Title: SH3D21 – SH3 domain-containing protein 21 in Homo sapiens [A4FU49]

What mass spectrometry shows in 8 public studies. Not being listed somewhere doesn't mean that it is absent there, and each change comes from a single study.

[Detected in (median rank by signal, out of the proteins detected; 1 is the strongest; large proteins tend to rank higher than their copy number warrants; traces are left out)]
transplanted colon organoids	rank 1800 of 6700 (1 study)
colon organoids	rank 2900 of 6800 (1 study)
intestinal organoid monolayers (Homo sapiens with microbial community)	rank 4100 of 6300 (1 study)

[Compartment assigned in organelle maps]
nucleus	NCI-H1975 cells, NCI-H727 cells
cytosol	NCI-H2009 cells

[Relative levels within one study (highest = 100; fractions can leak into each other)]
MDA-MB-453 cells 100, SUM185PE cells 93, HCC1937 cells 80, MDA-MB-468 cells 70, down to MDA-MB-231 cells 41

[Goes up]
human RC-K8 lymphoma cell clones | ZNF217 knockout vs wild type | 3-fold (n=4)
human naive pluripotent stem cells differentiated in 2D culture toward trophectoderm | 2% DMSO vs N2B27 medium without DMSO | 1.9-fold

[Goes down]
early-stage non-small cell lung cancer tumours | squamous cell carcinoma vs adenocarcinoma | 1.4-fold (n=32)

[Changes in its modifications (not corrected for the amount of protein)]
T322 phosphorylation (A4FU49): human BT-474 cells | 10% serum (10 min) vs untreated | 49-fold lower (n=4)